# Foxn1 overexpression versus GFP control in mouse keratinocytes co-cultured with dermal fibroblasts under normoxia (rows 1–211 of 422)

Foxn1 is a forkhead-box transcription factor expressed in the epidermis and thymic epithelium; its loss causes the hairless nude phenotype in mice. Primary mouse keratinocytes were transduced with an adenovirus carrying Foxn1 or a GFP control, co-cultured with dermal fibroblasts for 24 hours at normal oxygen, and the keratinocyte lysates were compared.

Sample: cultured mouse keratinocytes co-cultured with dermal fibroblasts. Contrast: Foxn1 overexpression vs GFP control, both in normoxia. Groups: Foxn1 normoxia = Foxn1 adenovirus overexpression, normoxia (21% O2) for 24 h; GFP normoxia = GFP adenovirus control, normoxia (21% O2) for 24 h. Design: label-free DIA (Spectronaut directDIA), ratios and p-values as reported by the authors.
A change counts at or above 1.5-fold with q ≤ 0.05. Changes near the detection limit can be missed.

Of 4487 proteins compared, 292 were higher and 130 lower in “Foxn1 normoxia” than in “GFP normoxia”.

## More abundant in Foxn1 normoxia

| gene | accession | protein | fold change |
| --- | --- | --- | --- |
| Nkpd1 | Q0VF94 | NTPase KAP family P-loop domain-containing protein 1 | 560x |
| Nrcam | Q810U4 | Neuronal cell adhesion molecule | 32x |
| Sp7 | Q8VI67 | Transcription factor Sp7 | 31x |
| Adss1 | P28650 | Adenylosuccinate synthetase isozyme 1 | 28x |
| Creg1 | O88668 | Protein CREG1 | 27x |
| Dll4 | Q9JI71 | Delta-like protein 4 | 24x |
| Phospho1 | Q8R2H9 | Phosphoethanolamine/phosphocholine phosphatase | 20x |
| Abat | P61922 | 4-aminobutyrate aminotransferase, mitochondrial | 19x |
| Foxn1 | Q61575 | Forkhead box protein N1 | 17x |
| Ccl25 | O35903 | C-C motif chemokine 25 | 15x |
| Npnt | Q91V88 | Nephronectin | 15x |
| Ntn1 | O09118 | Netrin-1 | 13x |
| Il33 | Q8BVZ5 | Interleukin-33 | 12x |
| Cpm | Q80V42 | Carboxypeptidase M | 9.2x |
| Eurl | Q9D7G4 | Protein EURL homolog | 8.9x |
| Rgs10 | Q9CQE5 | Regulator of G-protein signaling 10 | 8.6x |
| Srxn1 | Q9D975 | Sulfiredoxin-1 | 8.3x |
| Pcbp3 | P57722 | Poly(rC)-binding protein 3 | 7.4x |
| Cxxc5 | Q91WA4 | CXXC-type zinc finger protein 5 | 7.2x |
| Otub2 | Q9CQX0 | Ubiquitin thioesterase OTUB2 | 7.1x |
| Atp6v0a4 | Q920R6 | V-type proton ATPase 116 kDa subunit a 4 | 6.8x |
| Slit2 | Q9R1B9 | Slit homolog 2 protein | 6.7x |
| Nfatc1 | O88942 | Nuclear factor of activated T-cells, cytoplasmic 1 | 6.6x |
| Lrrc15 | Q80X72 | Leucine-rich repeat-containing protein 15 | 6.2x |
| Esrra | O08580 | Steroid hormone receptor ERR1 | 6x |
| Tcp11l2 | Q8K1H7 | T-complex protein 11-like protein 2 | 5.9x |
| Wnt4 | P22724 | Protein Wnt-4 | 5.8x |
| Nsmaf | O35242 | Protein FAN | 5.7x |
| Jmy | Q9QXM1 | Junction-mediating and -regulatory protein | 5.5x |
| Tacc1 | Q6Y685 | Transforming acidic coiled-coil-containing protein 1 | 5.4x |
| Plcd1 | Q8R3B1 | 1-phosphatidylinositol 4,5-bisphosphate phosphodiesterase delta-1 | 5.2x |
| Esco1 | Q69Z69 | N-acetyltransferase ESCO1 | 4.8x |
| Marveld2 | Q3UZP0 | MARVEL domain-containing protein 2 | 4.8x |
| S100a3 | P62818 | Protein S100-A3 | 4.6x |
| Abhd6 | Q8R2Y0 | Monoacylglycerol lipase ABHD6 | 4.6x |
| Abcb6 | Q9DC29 | ATP-binding cassette sub-family B member 6 | 4.6x |
| Agpat3 | Q9D517 | 1-acyl-sn-glycerol-3-phosphate acyltransferase gamma | 4.5x |
| Scrn2 | Q8VCA8 | Secernin-2 | 4.5x |
| Wipf3 | P0C7L0 | WAS/WASL-interacting protein family member 3 | 4.5x |
| Foxp1 | P58462 | Forkhead box protein P1 | 4.3x |
| Cds1 | P98191 | Phosphatidate cytidylyltransferase 1 | 4x |
| Wnt3 | P17553 | Proto-oncogene Wnt-3 | 4x |
| Pakap | O54931 | PALM2-AKAP2 fusion protein | 3.9x |
| Amn | Q99JB7 | Protein amnionless | 3.6x |
| Chka | O54804 | Choline kinase alpha | 3.6x |
| Itpk1 | Q8BYN3 | Inositol-tetrakisphosphate 1-kinase | 3.5x |
| Ppp1r2 | Q9DCL8 | Protein phosphatase inhibitor 2 | 3.5x |
| Aloxe3 | Q9WV07 | Hydroperoxide isomerase ALOXE3 | 3.5x |
| Kmt5a | Q2YDW7 | N-lysine methyltransferase KMT5A | 3.4x |
| Camkk2 | Q8C078 | Calcium/calmodulin-dependent protein kinase kinase 2 | 3.4x |
| Tlcd1 | Q99JT6 | TLC domain-containing protein 1 | 3.4x |
| Aldh3b2 | E9Q3E1 | Aldehyde dehydrogenase family 3 member B2 | 3.4x |
| Tenm2 | Q9WTS5 | Teneurin-2 | 3.3x |
| Pnpla2 | Q8BJ56 | Patatin-like phospholipase domain-containing protein 2 | 3.3x |
| Prkar2a | P12367 | cAMP-dependent protein kinase type II-alpha regulatory subunit | 3.3x |
| Bcor | Q8CGN4 | BCL-6 corepressor | 3.3x |
| Btd | Q8CIF4 | Biotinidase | 3.2x |
| Tmem50b | Q9D1X9 | Transmembrane protein 50B | 3.2x |
| Me1 | P06801 | NADP-dependent malic enzyme | 3.1x |
| Foxo3 | Q9WVH4 | Forkhead box protein O3 | 3.1x |
| Prxl2b | Q9DB60 | Prostamide/prostaglandin F synthase | 3.1x |
| Nsd2 | Q8BVE8 | Histone-lysine N-methyltransferase NSD2 | 3.1x |
| Trmt2a | Q8BNV1 | tRNA (uracil-5-)-methyltransferase homolog A | 3.1x |
| Sostdc1 | Q9CQN4 | Sclerostin domain-containing protein 1 | 3x |
| Pltp | P55065 | Phospholipid transfer protein | 3x |
| Ndrg3 | Q9QYF9 | Protein NDRG3 | 3x |
| Map1lc3b | Q9CQV6 | Microtubule-associated protein 1 light chain 3 beta | 3x |
| Bad | Q61337 | Bcl2-associated agonist of cell death | 2.9x |
| Retreg3 | Q9CQV4 | Reticulophagy regulator 3 | 2.9x |
| Dnase1l3 | O55070 | Deoxyribonuclease gamma | 2.9x |
| Tmem115 | Q9WUH1 | Transmembrane protein 115 | 2.9x |
| Tax1bp1 | Q3UKC1 | Tax1-binding protein 1 homolog | 2.9x |
| Dusp14 | Q9JLY7 | Dual specificity protein phosphatase 14 | 2.9x |
| Hoxa5 | P09021 | Homeobox protein Hox-A5 | 2.8x |
| Fabp5 | Q05816 | Fatty acid-binding protein 5 | 2.8x |
| Gata3 | P23772 | Trans-acting T-cell-specific transcription factor GATA-3 | 2.8x |
| Map1lc3a | Q91VR7 | Microtubule-associated protein 1 light chain 3 alpha | 2.8x |
| Mocos | Q14CH1 | Molybdenum cofactor sulfurase | 2.8x |
| Osbpl1a | Q91XL9 | Oxysterol-binding protein-related protein 1 | 2.8x |
| Rnf149 | Q3U2C5 | E3 ubiquitin-protein ligase RNF149 | 2.7x |
| Pfn2 | Q9JJV2 | Profilin-2 | 2.7x |
| Rab8b | P61028 | Ras-related protein Rab-8B | 2.7x |
| Eif5b | Q05D44 | Eukaryotic translation initiation factor 5B | 2.7x |
| Ring1 | O35730 | E3 ubiquitin-protein ligase RING1 | 2.7x |
| Txlng | Q8BHN1 | Gamma-taxilin | 2.6x |
| Smox | Q99K82 | Spermine oxidase | 2.6x |
| Cd82 | P40237 | CD82 antigen | 2.6x |
| Ell | O08856 | RNA polymerase II elongation factor ELL | 2.5x |
| Gas7 | Q60780 | Growth arrest-specific protein 7 | 2.5x |
| Tnfaip8 | Q921Z5 | Tumor necrosis factor alpha-induced protein 8 | 2.5x |
| Rflnb | Q5SVD0 | Refilin-B | 2.5x |
| Alkbh5 | Q3TSG4 | RNA demethylase ALKBH5 | 2.4x |
| Wdtc1 | Q80ZK9 | WD and tetratricopeptide repeats protein 1 | 2.4x |
| Cdkn1b | P46414 | Cyclin-dependent kinase inhibitor 1B | 2.4x |
| Tmem102 | Q3UPR7 | Transmembrane protein 102 | 2.4x |
| Pdcd4 | Q61823 | Programmed cell death protein 4 | 2.4x |
| Mospd1 | Q8VEL0 | Motile sperm domain-containing protein 1 | 2.4x |
| Spats2 | Q8K1N4 | Spermatogenesis-associated serine-rich protein 2 | 2.4x |
| Rufy3 | Q9D394 | Protein RUFY3 | 2.4x |
| Cnnm3 | Q32NY4 | Metal transporter CNNM3 | 2.4x |
| Pxk | Q8BX57 | PX domain-containing protein kinase-like protein | 2.4x |
| Tpbg | Q9Z0L0 | Trophoblast glycoprotein | 2.4x |
| Polr2a | P08775 | DNA-directed RNA polymerase II subunit RPB1 | 2.3x |
| Akr7a2 | Q8CG76 | Aflatoxin B1 aldehyde reductase member 2 | 2.3x |
| Rnf25 | Q9QZR0 | E3 ubiquitin-protein ligase RNF25 | 2.3x |
| Tle4 | Q62441 | Transducin-like enhancer protein 4 | 2.3x |

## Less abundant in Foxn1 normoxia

| gene | protein id | protein | fold change |
| --- | --- | --- | --- |
| Wee1 | P47810 | Wee1-like protein kinase | 29x |
| Gas6 | Q61592 | Growth arrest-specific protein 6 | 14x |
| Gmpr2 | Q99L27 | GMP reductase 2 | 11x |
| Ccdc68 | Q8BVC4 | Coiled-coil domain-containing protein 68 | 6.8x |
| Aak1 | Q3UHJ0 | AP2-associated protein kinase 1 | 6.3x |
| Ndufs6 | P52503 | NADH dehydrogenase [ubiquinone] iron-sulfur protein 6, mitochondrial | 5.6x |
| Sox9 | Q04887 | Transcription factor SOX-9 | 4.9x |
| Krt8 | P11679 | Keratin, type II cytoskeletal 8 | 4.5x |
| Jag1 | Q9QXX0 | Protein jagged-1 | 3.6x |
| Ccn2 | P29268 | CCN family member 2 | 3.3x |
| Plin2 | P43883 | Perilipin-2 | 3.3x |
| Fgd3 | O88842 | FYVE, RhoGEF and PH domain-containing protein 3 | 3.2x |
| Amotl2 | Q8K371 | Angiomotin-like protein 2 | 3.1x |
| Rrm2 | P11157 | Ribonucleoside-diphosphate reductase subunit M2 | 2.9x |
| Nat10 | Q8K224 | RNA cytidine acetyltransferase | 2.8x |
| Gne | Q91WG8 | Bifunctional UDP-N-acetylglucosamine 2-epimerase/N-acetylmannosamine kinase | 2.7x |
| Mid1ip1 | Q9CQ20 | Mid1-interacting protein 1 | 2.7x |
| Tmprss11b | Q14C59 | Transmembrane protease serine 11B-like protein | 2.6x |
| Cldn3 | Q9Z0G9 | Claudin-3 | 2.6x |
| Frk | Q922K9 | Tyrosine-protein kinase FRK | 2.5x |
| Tns4 | Q8BZ33 | Tensin-4 | 2.5x |
| F3 | P20352 | Tissue factor | 2.5x |
| Epha2 | Q03145 | Ephrin type-A receptor 2 | 2.3x |
| Ptgs2 | Q05769 | Prostaglandin G/H synthase 2 | 2.3x |
| Mcam | Q8R2Y2 | Cell surface glycoprotein MUC18 | 2.3x |
| Tnfaip3 | Q60769 | Tumor necrosis factor alpha-induced protein 3 | 2.3x |
| Ldlr | P35951 | Low-density lipoprotein receptor | 2.3x |
| Wdhd1 | P59328 | WD repeat and HMG-box DNA-binding protein 1 | 2.2x |
| Litaf | Q9JLJ0 | Lipopolysaccharide-induced tumor necrosis factor-alpha factor homolog | 2.2x |
| Thbs1 | P35441 | Thrombospondin-1 | 2.2x |
| Mab21l4 | Q8CEZ4 | Protein mab-21-like 4 | 2.1x |
| Epcam | Q99JW5 | Epithelial cell adhesion molecule | 2.1x |
| Fn1 | P11276 | Fibronectin | 2.1x |
| Copb1 | Q9JIF7 | Coatomer subunit beta | 2x |
| Klk7 | Q91VE3 | Kallikrein-7 | 2x |
| Ankrd10 | Q99LW0 | Ankyrin repeat domain-containing protein 10 | 2x |
| Uhrf1 | Q8VDF2 | E3 ubiquitin-protein ligase UHRF1 | 2x |
| Fads3 | Q9JJE7 | Fatty acid desaturase 3 | 2x |
| Spns2 | Q91VM4 | Sphingosine-1-phosphate transporter SPNS2 | 2x |
| Tinagl1 | Q99JR5 | Tubulointerstitial nephritis antigen-like | 2x |
| Suco | Q8C341 | SUN domain-containing ossification factor | 2x |
| Egfr | Q01279 | Epidermal growth factor receptor | 1.9x |
| Ube2c | Q9D1C1 | Ubiquitin-conjugating enzyme E2 C | 1.9x |
| Phldb2 | Q8K1N2 | Pleckstrin homology-like domain family B member 2 | 1.9x |
| Arid2 | E9Q7E2 | AT-rich interactive domain-containing protein 2 | 1.9x |
| Wnt7a | P24383 | Protein Wnt-7a | 1.9x |
| Tagln | P37804 | Transgelin | 1.9x |
| Ctdspl2 | Q8BG15 | CTD small phosphatase-like protein 2 | 1.9x |
| Cobl | Q5NBX1 | Protein cordon-bleu | 1.9x |
| Nhsl1 | Q8CAF4 | NHS-like protein 1 | 1.9x |
| Herpud1 | Q9JJK5 | Homocysteine-responsive endoplasmic reticulum-resident ubiquitin-like domain member 1 protein | 1.9x |
| Cldn4 | O35054 | Claudin-4 | 1.9x |
| Rnd3 | P61588 | Rho-related GTP-binding protein RhoE | 1.9x |
| Slc6a14 | Q9JMA9 | Sodium- and chloride-dependent neutral and basic amino acid transporter B(0+) | 1.8x |
| Glipr2 | Q9CYL5 | Golgi-associated plant pathogenesis-related protein 1 | 1.8x |
| Q9D8L0 | Q9D8L0 | Uncharacterized protein C11orf52 homolog | 1.8x |
| Pglyrp3 | A1A547 | Peptidoglycan recognition protein 3 | 1.8x |
| Epn3 | Q91W69 | Epsin-3 | 1.8x |
| Adam8 | Q05910 | Disintegrin and metalloproteinase domain-containing protein 8 | 1.8x |
| Fgfbp1 | O70514 | Fibroblast growth factor-binding protein 1 | 1.8x |
| Gnai1 | B2RSH2 | Guanine nucleotide-binding protein G(i) subunit alpha-1 | 1.8x |
| Daam1 | Q8BPM0 | Disheveled-associated activator of morphogenesis 1 | 1.8x |
| Flrt3 | Q8BGT1 | Leucine-rich repeat transmembrane protein FLRT3 | 1.7x |
| Psapl1 | Q8C1C1 | Proactivator polypeptide-like 1 | 1.7x |
| Plekha6 | Q7TQG1 | Pleckstrin homology domain-containing family A member 6 | 1.7x |
| Skt | A2AQ25 | Sickle tail protein | 1.7x |
| Eps8l2 | Q99K30 | Epidermal growth factor receptor kinase substrate 8-like protein 2 | 1.7x |
| Rlim | Q9WTV7 | E3 ubiquitin-protein ligase RLIM | 1.7x |
| Fam177a1 | Q8BR63 | Protein FAM177A1 | 1.7x |
| Pola1 | P33609 | DNA polymerase alpha catalytic subunit | 1.7x |
| Itgb6 | Q9Z0T9 | Integrin beta-6 | 1.7x |
| Efemp1 | Q8BPB5 | EGF-containing fibulin-like extracellular matrix protein 1 | 1.7x |
| Proser2 | Q8C5R2 | Proline and serine-rich protein 2 | 1.7x |
| Nedd4l | Q8CFI0 | E3 ubiquitin-protein ligase NEDD4-like | 1.7x |
| Adgrl2 | Q8JZZ7 | Adhesion G protein-coupled receptor L2 | 1.7x |
| Irf6 | P97431 | Interferon regulatory factor 6 | 1.7x |
| Kirrel1 | Q80W68 | Kin of IRRE-like protein 1 | 1.7x |
| Map7d1 | A2AJI0 | MAP7 domain-containing protein 1 | 1.7x |
| Lamb1 | P02469 | Laminin subunit beta-1 | 1.6x |
| Edn1 | P22387 | Endothelin-1 | 1.6x |
| Gan | Q8CA72 | Gigaxonin | 1.6x |
| Timp3 | P39876 | Metalloproteinase inhibitor 3 | 1.6x |
| Sorbs1 | Q62417 | Sorbin and SH3 domain-containing protein 1 | 1.6x |
| Arid3a | Q62431 | AT-rich interactive domain-containing protein 3A | 1.6x |
| Ptk2b | Q9QVP9 | Protein-tyrosine kinase 2-beta | 1.6x |
| Ttc39b | Q8BYY4 | Tetratricopeptide repeat protein 39B | 1.6x |
| Esf1 | Q3V1V3 | ESF1 homolog | 1.6x |
| Atp6v1c2 | Q99L60 | V-type proton ATPase subunit C 2 | 1.6x |
| Lrrn4cl | Q3TYX2 | LRRN4 C-terminal-like protein | 1.6x |
| Ccn1 | P18406 | CCN family member 1 | 1.6x |
| Vsnl1 | P62761 | Visinin-like protein 1 | 1.6x |
| Prim1 | P20664 | DNA primase small subunit | 1.6x |
| Sdcbp | O08992 | Syntenin-1 | 1.6x |
| Epha4 | Q03137 | Ephrin type-A receptor 4 | 1.6x |
| Apbb1ip | Q8R5A3 | Amyloid beta A4 precursor protein-binding family B member 1-interacting protein | 1.6x |
| Trim16 | Q99PP9 | Tripartite motif-containing protein 16 | 1.6x |
| Lamc1 | P02468 | Laminin subunit gamma-1 | 1.6x |
| Ddhd1 | Q80YA3 | Phospholipase DDHD1 | 1.6x |
| Marcksl1 | P28667 | MARCKS-related protein | 1.6x |
| Dip2a | Q8BWT5 | Disco-interacting protein 2 homolog A | 1.6x |
| Rdh10 | Q8VCH7 | Retinol dehydrogenase 10 | 1.6x |
| Palld | Q9ET54 | Palladin | 1.6x |
| Lima1 | Q9ERG0 | LIM domain and actin-binding protein 1 | 1.6x |
| Myl9 | Q9CQ19 | Myosin regulatory light polypeptide 9 | 1.6x |
| Lipg | Q9WVG5 | Endothelial lipase | 1.6x |

Foxn1 itself is among the strongest increases, which confirms the overexpression. Sulfiredoxin-1 (Srxn1), part of the peroxiredoxin and thioredoxin antioxidant system, rises about eightfold. CCN2 (CTGF), a wound-repair matricellular protein, falls, along with Sox9, keratin 8 and the Notch ligand Jagged-1.